# EF-hand domain family member D2 (EFHD2), Felis catus

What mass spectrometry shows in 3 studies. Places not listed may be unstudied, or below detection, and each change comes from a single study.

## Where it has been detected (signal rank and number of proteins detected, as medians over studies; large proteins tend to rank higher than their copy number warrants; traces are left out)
brain [rank 560 of 1300 (1 study)]
connective tissue [rank 880 of 1800 (1 study)]
blood serum [rank 880 of 1600 (1 study)]